Title: TGGT1_321680 (Hyaluronan/mRNA-binding protein domain-containing protein) in Toxoplasma gondii

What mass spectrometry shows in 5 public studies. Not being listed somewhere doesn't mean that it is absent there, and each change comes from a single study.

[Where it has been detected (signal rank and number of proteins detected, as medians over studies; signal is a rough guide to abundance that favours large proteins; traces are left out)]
• tachyzoites; no. 210 of 4400 (3 studies, 60 to 230)
• cultured cells; no. 240 of 2600 (1 study)

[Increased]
• Toxoplasma gondii infection vs uninfected, in cultured human cells: quantified only in infected (n=6)